Title: PRSS35-BirA proximity labelling (BioID) in human primary fibroblasts: doxycycline-induced versus uninduced

PRSS35 is a serine protease family member, annotated as catalytically inactive, that the study links to the response of human fibroblasts to hyperosmotic stress. Here it was fused to the promiscuous biotin ligase BirA and an HA tag under a doxycycline-inducible promoter. Proteins that came close to the fusion were biotinylated and captured on streptavidin beads. Uninduced cells given the same biotin serve as the background for naturally biotinylated proteins and bead binders.

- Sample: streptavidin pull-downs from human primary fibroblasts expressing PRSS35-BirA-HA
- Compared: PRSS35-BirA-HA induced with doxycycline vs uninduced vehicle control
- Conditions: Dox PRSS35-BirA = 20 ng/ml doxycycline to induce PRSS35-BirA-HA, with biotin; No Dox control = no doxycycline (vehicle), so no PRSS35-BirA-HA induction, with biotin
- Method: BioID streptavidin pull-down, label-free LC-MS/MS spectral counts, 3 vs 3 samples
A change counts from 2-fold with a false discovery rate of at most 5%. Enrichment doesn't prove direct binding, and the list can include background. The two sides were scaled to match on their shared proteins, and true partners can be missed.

Of 181 proteins compared, 29 were enriched.

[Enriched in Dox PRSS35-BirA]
- UGGT1  51x, 3/3 agree, q=0.0001
- COL6A3  41x, 3/3 agree, q=3e-05
- P4HB  28x, 3/3 agree, q=0.0008
- PDIA4  27x, 3/3 agree, q=0.0007
- COL6A1  25x, 3/3 agree, q=0.002
- PDIA6  23x, 3/3 agree, q=0.0007
- PRSS35  17x, 3/3 agree, q=0.0007
- COL6A2  15x, 3/3 agree, q=0.0002
- HSP90B1  13x, 3/3 agree, q=8e-05
- HSPA5  10x, 3/3 agree, q=8e-05
- PRDX4  9.3x, 3/3 agree, q=0.009
- CKAP4  7.6x, 3/3 agree, q=0.0008

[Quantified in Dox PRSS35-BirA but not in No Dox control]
- PDIA3  3/3 replicates
- CALR  3/3 replicates
- CALU  3/3 replicates
- COL12A1  3/3 replicates
- COL1A1  3/3 replicates
- HYOU1  3/3 replicates
- NUCB2  3/3 replicates
- LRP1  3/3 replicates
- DNAJC10  3/3 replicates
- UGGT2  3/3 replicates
- RCN2  3/3 replicates
- COL5A1  3/3 replicates
- DNAJC3  3/3 replicates
- MIA3  3/3 replicates
- GANAB  3/3 replicates
- COL1A2  3/3 replicates
- SUMF2  3/3 replicates

The enriched proteins are mostly resident chaperones and folding enzymes of the endoplasmic reticulum lumen, such as protein disulfide-isomerases, BiP, endoplasmin, calreticulin and UGGT1, together with several collagens (types I, V, VI and XII). This fits a bait that passes through the secretory pathway, and the bait itself is strongly enriched. BioID reports proximity rather than direct binding, so abundant ER residents may be labelled simply because they share the compartment with PRSS35.